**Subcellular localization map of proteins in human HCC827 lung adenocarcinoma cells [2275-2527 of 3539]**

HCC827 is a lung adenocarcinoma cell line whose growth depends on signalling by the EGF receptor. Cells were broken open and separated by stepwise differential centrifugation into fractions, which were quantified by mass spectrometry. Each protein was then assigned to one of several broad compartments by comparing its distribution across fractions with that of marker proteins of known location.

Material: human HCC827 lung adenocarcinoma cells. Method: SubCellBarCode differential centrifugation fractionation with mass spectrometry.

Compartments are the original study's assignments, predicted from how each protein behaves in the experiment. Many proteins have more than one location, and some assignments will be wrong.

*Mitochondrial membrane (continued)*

| gene | name | note |
| --- | --- | --- |
| TAMM41 | Phosphatidate cytidylyltransferase, mitochondrial |  |
| TDRKH | Tudor and KH domain-containing protein |  |
| TIMM10 | Mitochondrial import inner membrane translocase subunit Tim10 |  |
| TIMM17A | Mitochondrial import inner membrane translocase subunit Tim17-A |  |
| TIMM17B | Mitochondrial import inner membrane translocase subunit Tim17-B |  |
| TIMM21 | Mitochondrial import inner membrane translocase subunit Tim21 |  |
| TIMM22 | Mitochondrial import inner membrane translocase subunit Tim22 |  |
| TIMM44 | Mitochondrial import inner membrane translocase subunit TIM44 |  |
| TIMM50 | Mitochondrial import inner membrane translocase subunit TIM50 |  |
| TIMMDC1 | Complex I assembly factor TIMMDC1, mitochondrial |  |
| TMEM11 | Transmembrane protein 11, mitochondrial |  |
| TMEM126A | Transmembrane protein 126A |  |
| TMEM126B | Complex I assembly factor TMEM126B, mitochondrial |  |
| TMEM143 | Transmembrane protein 143 | annotated in UniProt as membrane |
| TMEM160 | Transmembrane protein 160 |  |
| TMEM177 | Transmembrane protein 177 |  |
| TMEM65 | Transmembrane protein 65 |  |
| TMEM70 | Transmembrane protein 70, mitochondrial |  |
| TOMM20 | Mitochondrial import receptor subunit TOM20 homolog |  |
| TOMM22 | Mitochondrial import receptor subunit TOM22 homolog |  |
| TOMM40 | Mitochondrial import receptor subunit TOM40 homolog |  |
| TOMM5 | Mitochondrial import receptor subunit TOM5 homolog |  |
| TOMM6 | Mitochondrial import receptor subunit TOM6 homolog |  |
| TOMM7 | Mitochondrial import receptor subunit TOM7 homolog |  |
| TRABD | TraB domain-containing protein |  |
| TSPO | Translocator protein |  |
| UQCC1 | Ubiquinol-cytochrome c reductase complex assembly factor 1 |  |
| UQCC2 | Ubiquinol-cytochrome c reductase complex assembly factor 2 |  |
| UQCRB | Cytochrome b-c1 complex subunit 7 |  |
| UQCRC1 | Cytochrome b-c1 complex subunit 1, mitochondrial |  |
| UQCRC2 | Cytochrome b-c1 complex subunit 2, mitochondrial |  |
| UQCRFS1 | Cytochrome b-c1 complex subunit Rieske, mitochondrial |  |
| UQCRH | Cytochrome b-c1 complex subunit 6, mitochondrial |  |
| UQCRQ | Cytochrome b-c1 complex subunit 8 |  |
| USP30 | Ubiquitin carboxyl-terminal hydrolase 30 |  |
| VDAC1 | Non-selective voltage-gated ion channel VDAC1 |  |
| VDAC2 | Non-selective voltage-gated ion channel VDAC2 |  |
| VDAC3 | Non-selective voltage-gated ion channel VDAC3 |  |
| YME1L1 | ATP-dependent zinc metalloprotease YME1L1 |  |

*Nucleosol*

| gene name | protein name | note |
| --- | --- | --- |
| ABCF2 | ATP-binding cassette sub-family F member 2 |  |
| ACBD3 | Golgi resident protein GCP60 | annotated in UniProt as Golgi and mitochondrion |
| ACTN4 | Alpha-actinin-4 |  |
| AFAP1 | Actin filament-associated protein 1 | annotated in UniProt as cytoplasm and cytoskeleton |
| AFF4 | AF4/FMR2 family member 4 |  |
| AGGF1 | Angiogenic factor with G patch and FHA domains 1 | annotated in UniProt as cytoplasm and secreted |
| AHNAK2 | Protein AHNAK2 |  |
| AK2 | Adenylate kinase 2, mitochondrial | annotated in UniProt as mitochondrion |
| AKAP8L | A-kinase anchor protein 8-like |  |
| ALDH1A2 | Retinal dehydrogenase 2 | annotated in UniProt as cytoplasm |
| ALKBH5 | RNA demethylase ALKBH5 |  |
| AMBRA1 | Activating molecule in BECN1-regulated autophagy protein 1 |  |
| ANGEL2 | Protein angel homolog 2 |  |
| ANK3 | Ankyrin-3 | annotated in UniProt as cytoplasm and cytoskeleton |
| ANKRD11 | Ankyrin repeat domain-containing protein 11 |  |
| ANLN | Anillin |  |
| APC | Adenomatous polyposis coli protein | annotated in UniProt as cell junction and adherens junction |
| API5 | Apoptosis inhibitor 5 |  |
| ARGLU1 | Arginine and glutamate-rich protein 1 |  |
| ARID1A | AT-rich interactive domain-containing protein 1A |  |
| ARID1B | AT-rich interactive domain-containing protein 1B |  |
| ARID3A | AT-rich interactive domain-containing protein 3A |  |
| ARID4B | AT-rich interactive domain-containing protein 4B |  |
| ARSA | Arylsulfatase A | annotated in UniProt as endoplasmic reticulum and lysosome |
| ASB7 | Ankyrin repeat and SOCS box protein 7 |  |
| ASH2L | Set1/Ash2 histone methyltransferase complex subunit ASH2 |  |
| ATF1 | Cyclic AMP-dependent transcription factor ATF-1 |  |
| ATF7IP | Activating transcription factor 7-interacting protein 1 |  |
| ATM | Serine-protein kinase ATM |  |
| ATR | Serine/threonine-protein kinase ATR |  |
| ATXN1 | Ataxin-1 |  |
| ATXN2 | Ataxin-2 | annotated in UniProt as cytoplasm |
| BAG4 | BAG family molecular chaperone regulator 4 | annotated in UniProt as cytoplasm |
| BCL7B | B-cell CLL/lymphoma 7 protein family member B |  |
| BCL9 | B-cell CLL/lymphoma 9 protein |  |
| BOD1L1 | Biorientation of chromosomes in cell division protein 1-like 1 |  |
| BRCA1 | Breast cancer type 1 susceptibility protein |  |
| BRCA2 | Breast cancer type 2 susceptibility protein |  |
| BRD3 | Bromodomain-containing protein 3 |  |
| BRD4 | Bromodomain-containing protein 4 |  |
| BRD8 | Bromodomain-containing protein 8 |  |
| BTD | Biotinidase | annotated in UniProt as secreted and extracellular space |
| C16orf87 | UPF0547 protein C16orf87 |  |
| C1orf122 | Uncharacterized protein C1orf122 |  |
| C1orf174 | UPF0688 protein C1orf174 |  |
| C2orf49 | Ashwin |  |
| C9orf40 | Uncharacterized protein C9orf40 |  |
| C9orf85 | Uncharacterized protein C9orf85 |  |
| CALR | Calreticulin | annotated in UniProt as endoplasmic reticulum and cytoplasm |
| CALU | Calumenin | annotated in UniProt as endoplasmic reticulum and Golgi |
| CBX3 | Chromobox protein homolog 3 |  |
| CCAR1 | Cell division cycle and apoptosis regulator protein 1 | annotated in UniProt as cytoplasm and perinuclear region |
| CCAR2 | Cell cycle and apoptosis regulator protein 2 |  |
| CCDC117 | Coiled-coil domain-containing protein 117 |  |
| CCDC82 | Coiled-coil domain-containing protein 82 |  |
| CCNE2 | G1/S-specific cyclin-E2 |  |
| CCNH | Cyclin-H |  |
| CCNK | Cyclin-K |  |
| CCNL2 | Cyclin-L2 |  |
| CCNT1 | Cyclin-T1 |  |
| CCNT2 | Cyclin-T2 |  |
| CDC73 | Parafibromin |  |
| CDK11B | Cyclin-dependent kinase 11B |  |
| CDK12 | Cyclin-dependent kinase 12 |  |
| CDK7 | Cyclin-dependent kinase 7 |  |
| CDK9 | Cyclin-dependent kinase 9 |  |
| CDKN2AIP | CDKN2A-interacting protein |  |
| CDT1 | DNA replication factor Cdt1 |  |
| CEP76 | Centrosomal protein of 76 kDa | annotated in UniProt as cytoplasm and cytoskeleton |
| CGGBP1 | CGG triplet repeat-binding protein 1 |  |
| CHCHD10 | Coiled-coil-helix-coiled-coil-helix domain-containing protein 10, mitochondrial | annotated in UniProt as mitochondrion |
| CHCHD2 | Coiled-coil-helix-coiled-coil-helix domain-containing protein 2 |  |
| CHD8 | Chromodomain-helicase-DNA-binding protein 8 |  |
| CHD9 | Chromodomain-helicase-DNA-binding protein 9 |  |
| CHID1 | Chitinase domain-containing protein 1 | annotated in UniProt as secreted and lysosome |
| CHTF18 | Chromosome transmission fidelity protein 18 homolog |  |
| CIC | Protein capicua homolog |  |
| CIR1 | Corepressor interacting with RBPJ 1 |  |
| CLN5 | Bis(monoacylglycero)phosphate synthase CLN5 | annotated in UniProt as lysosome and membrane |
| CLSPN | Claspin |  |
| CMTR1 | Cap-specific mRNA (nucleoside-2'-O-)-methyltransferase 1 |  |
| CNOT2 | CCR4-NOT transcription complex subunit 2 |  |
| CNOT7 | CCR4-NOT transcription complex subunit 7 |  |
| CNOT8 | CCR4-NOT transcription complex subunit 8 |  |
| CNPY2 | Protein canopy homolog 2 | annotated in UniProt as endoplasmic reticulum |
| CNPY3 | Protein canopy homolog 3 | annotated in UniProt as endoplasmic reticulum |
| CNPY4 | Protein canopy homolog 4 | annotated in UniProt as secreted |
| COA4 | Cytochrome c oxidase assembly factor 4 homolog, mitochondrial | annotated in UniProt as mitochondrion |
| COA5 | Cytochrome c oxidase assembly factor 5 |  |
| COA6 | Cytochrome c oxidase assembly factor 6 homolog | annotated in UniProt as mitochondrion |
| COA7 | Cytochrome c oxidase assembly factor 7 | annotated in UniProt as mitochondrion |
| COBL | Protein cordon-bleu | annotated in UniProt as cell membrane and cytoplasm |
| COL6A1 | Collagen alpha-1(VI) chain | annotated in UniProt as secreted and extracellular space |
| CORO1C | Coronin-1C | annotated in UniProt as cell membrane and cell projection |
| COX17 | Cytochrome c oxidase copper chaperone | annotated in UniProt as mitochondrion and cytoplasm |
| CPOX | Oxygen-dependent coproporphyrinogen-III oxidase, mitochondrial | annotated in UniProt as mitochondrion |
| CPSF6 | Cleavage and polyadenylation specificity factor subunit 6 |  |
| CPSF7 | Cleavage and polyadenylation specificity factor subunit 7 |  |
| CREBBP | CREB-binding protein |  |
| CRELD2 | Protein disulfide isomerase CRELD2 | annotated in UniProt as endoplasmic reticulum |
| CRY1 | Cryptochrome-1 |  |
| CSNK2A1 | Casein kinase II subunit alpha |  |
| CSPP1 | Centrosome and spindle pole-associated protein 1 | annotated in UniProt as cytoplasm and cytoskeleton |
| CSTF2 | Cleavage stimulation factor subunit 2 |  |
| CTBP1 | C-terminal-binding protein 1 |  |
| CTBS | Di-N-acetylchitobiase | annotated in UniProt as lysosome |
| CTDP1 | RNA polymerase II subunit A C-terminal domain phosphatase |  |
| CTNNBL1 | Beta-catenin-like protein 1 |  |
| CTR9 | RNA polymerase-associated protein CTR9 homolog |  |
| CTSB | Cathepsin B | annotated in UniProt as lysosome and melanosome |
| CTSC | Dipeptidyl peptidase 1 | annotated in UniProt as lysosome |
| CTSH | Pro-cathepsin H | annotated in UniProt as lysosome |
| CTSL | Procathepsin L |  |
| CTSO | Cathepsin O | annotated in UniProt as lysosome |
| CTSZ | Cathepsin Z | annotated in UniProt as lysosome |
| CWC15 | Spliceosome-associated protein CWC15 homolog |  |
| CWC27 | Spliceosome-associated protein CWC27 homolog |  |
| CWF19L2 | CWF19-like protein 2 |  |
| CXXC1 | CXXC-type zinc finger protein 1 |  |
| CYCS | Cytochrome c | annotated in UniProt as mitochondrion |
| DAB2 | Disabled homolog 2 | annotated in UniProt as cytoplasm and cytoplasmic vesicle |
| DAPK3 | Death-associated protein kinase 3 |  |
| DAZAP1 | DAZ-associated protein 1 |  |
| DBN1 | Drebrin | annotated in UniProt as cytoplasm and cell projection |
| DCAF15 | DDB1- and CUL4-associated factor 15 |  |
| DCAF5 | DDB1- and CUL4-associated factor 5 |  |
| DCAF6 | DDB1- and CUL4-associated factor 6 |  |
| DDA1 | DET1- and DDB1-associated protein 1 |  |
| DDX1 | ATP-dependent RNA helicase DDX1 |  |
| DDX42 | ATP-dependent RNA helicase DDX42 |  |
| DDX46 | Probable ATP-dependent RNA helicase DDX46 |  |
| DEK | Protein DEK |  |
| DHX35 | Probable ATP-dependent RNA helicase DHX35 |  |
| DHX38 | Pre-mRNA-splicing factor ATP-dependent RNA helicase PRP16 |  |
| DHX40 | Probable ATP-dependent RNA helicase DHX40 |  |
| DIABLO | Diablo IAP-binding mitochondrial protein | annotated in UniProt as mitochondrion and cytoplasm |
| DIDO1 | Death-inducer obliterator 1 |  |
| DNASE2 | Deoxyribonuclease-2-alpha | annotated in UniProt as lysosome |
| DNMT1 | DNA (cytosine-5)-methyltransferase 1 |  |
| DPF1 | Zinc finger protein neuro-d4 |  |
| DPF2 | Zinc finger protein ubi-d4 |  |
| E2F1 | Transcription factor E2F1 |  |
| E2F3 | Transcription factor E2F3 |  |
| E2F8 | Transcription factor E2F8 |  |
| EAPP | E2F-associated phosphoprotein |  |
| EDF1 | Endothelial differentiation-related factor 1 |  |
| EIF3J | Eukaryotic translation initiation factor 3 subunit J | annotated in UniProt as cytoplasm |
| EIF4B | Eukaryotic translation initiation factor 4B |  |
| EIF4E2 | Eukaryotic translation initiation factor 4E type 2 | annotated in UniProt as cytoplasm and p-body |
| EIF4G2 | Eukaryotic translation initiation factor 4 gamma 2 |  |
| ELF1 | ETS-related transcription factor Elf-1 |  |
| ELF2 | ETS-related transcription factor Elf-2 |  |
| ELL2 | RNA polymerase II elongation factor ELL2 |  |
| ENDOG | Endonuclease G, mitochondrial | annotated in UniProt as mitochondrion |
| EOGT | EGF domain-specific O-linked N-acetylglucosamine transferase | annotated in UniProt as endoplasmic reticulum |
| EP300 | Histone acetyltransferase p300 |  |
| EPM2AIP1 | EPM2A-interacting protein 1 | annotated in UniProt as endoplasmic reticulum |
| ERAP1 | Endoplasmic reticulum aminopeptidase 1 | annotated in UniProt as endoplasmic reticulum |
| ERCC2 | General transcription and DNA repair factor IIH helicase subunit XPD |  |
| ERCC3 | General transcription and DNA repair factor IIH helicase/translocase subunit XPB |  |
| ERP29 | Endoplasmic reticulum resident protein 29 | annotated in UniProt as endoplasmic reticulum and melanosome |
| ETAA1 | Ewing's tumor-associated antigen 1 |  |
| FAM136A | Protein FAM136A |  |
| FAM169A | Soluble lamin-associated protein of 75 kDa |  |
| FAM193A | Protein FAM193A |  |
| FAM76A | Protein FAM76A |  |
| FAM76B | Protein FAM76B |  |
| FAM98B | Protein FAM98B |  |
| FANCB | Fanconi anemia group B protein |  |
| FAR2 | Fatty acyl-CoA reductase 2 | annotated in UniProt as peroxisome |
| FARSA | Phenylalanine--tRNA ligase alpha subunit | annotated in UniProt as cytoplasm |
| FARSB | Phenylalanine--tRNA ligase beta subunit | annotated in UniProt as cytoplasm |
| FBXL19 | F-box/LRR-repeat protein 19 |  |
| FBXO38 | F-box only protein 38 |  |
| FIBP | Acidic fibroblast growth factor intracellular-binding protein |  |
| FKBP10 | Peptidyl-prolyl cis-trans isomerase FKBP10 | annotated in UniProt as endoplasmic reticulum |
| FKBP14 | Peptidyl-prolyl cis-trans isomerase FKBP14 | annotated in UniProt as endoplasmic reticulum |
| FKBP2 | Peptidyl-prolyl cis-trans isomerase FKBP2 | annotated in UniProt as endoplasmic reticulum |
| FKBP5 | Peptidyl-prolyl cis-trans isomerase FKBP5 |  |
| FKBP7 | Peptidyl-prolyl cis-trans isomerase FKBP7 | annotated in UniProt as endoplasmic reticulum |
| FKBP9 | Peptidyl-prolyl cis-trans isomerase FKBP9 | annotated in UniProt as endoplasmic reticulum |
| FNBP4 | Formin-binding protein 4 |  |
| FOXK1 | Forkhead box protein K1 |  |
| FOXK2 | Forkhead box protein K2 |  |
| FOXP1 | Forkhead box protein P1 |  |
| FOXP4 | Forkhead box protein P4 |  |
| FSTL1 | Follistatin-related protein 1 | annotated in UniProt as secreted |
| FSTL3 | Follistatin-related protein 3 |  |
| FUCA1 | Tissue alpha-L-fucosidase | annotated in UniProt as lysosome |
| FUCA2 | Plasma alpha-L-fucosidase | annotated in UniProt as secreted |
| FUT11 | GDP-fucose protein O-fucosyltransferase 4 | annotated in UniProt as endoplasmic reticulum |
| GAA | Lysosomal alpha-glucosidase | annotated in UniProt as lysosome |
| GALNS | N-acetylgalactosamine-6-sulfatase | annotated in UniProt as lysosome |
| GANAB | Neutral alpha-glucosidase AB | annotated in UniProt as endoplasmic reticulum and Golgi |
| GCC1 | GRIP and coiled-coil domain-containing protein 1 | annotated in UniProt as cytoplasm and Golgi |
| GEN1 | Flap endonuclease GEN homolog 1 |  |
| GFER | FAD-linked sulfhydryl oxidase ALR | annotated in UniProt as mitochondrion and cytoplasm |
| GIGYF2 | GRB10-interacting GYF protein 2 |  |
| GLA | Alpha-galactosidase A | annotated in UniProt as lysosome |
| GMEB1 | Glucocorticoid modulatory element-binding protein 1 |  |
| GMEB2 | Glucocorticoid modulatory element-binding protein 2 |  |
| GNS | N-acetylglucosamine-6-sulfatase | annotated in UniProt as lysosome |
| GOLGA4 | Golgin subfamily A member 4 | annotated in UniProt as cytoplasm and Golgi |
| GOPC | Golgi-associated PDZ and coiled-coil motif-containing protein | annotated in UniProt as cytoplasm and Golgi |
| GPALPP1 | GPALPP motifs-containing protein 1 |  |
| GPATCH1 | G patch domain-containing protein 1 |  |
| GPATCH8 | G patch domain-containing protein 8 |  |
| GPBP1 | Vasculin |  |
| GPBP1L1 | Vasculin-like protein 1 |  |
| GTF2F1 | General transcription factor IIF subunit 1 |  |
| GTF2H1 | General transcription factor IIH subunit 1 |  |
| GTF2H3 | General transcription factor IIH subunit 3 |  |
| GTF2H4 | General transcription factor IIH subunit 4 |  |
| GTF2H5 | General transcription factor IIH subunit 5 |  |